# Mus musculus Tro Tro protein

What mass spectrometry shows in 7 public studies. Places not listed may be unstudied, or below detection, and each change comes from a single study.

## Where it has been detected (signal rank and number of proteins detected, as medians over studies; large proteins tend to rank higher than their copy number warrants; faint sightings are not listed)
posterior presomitic mesoderm | rank 4100 of 7400 (1 study)
somites | rank 4400 of 7500 (1 study)
anterior presomitic mesoderm | rank 4500 of 7500 (1 study)
cerebellum | rank 4300 of 6900 (1 study)
hippocampus | rank 5200 of 8400 (1 study)
brain | rank 5900 of 9900 (1 study)
thalamus | rank 6000 of 8800 (1 study)

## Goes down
primary cortical neurons cultured from E16.5 C57BL/6 mouse embryos; NMDA-induced chemical LTD vs untreated: 1.3x (n=4)

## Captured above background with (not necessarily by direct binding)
anti-FLAG pull-downs from Eif4a2-knockout mouse embryonic stem cells; FLAG-Eif4a2 isoform 1 pull-down vs empty FLAG vector: quantified only in Eif4a2 iso1 (n=3)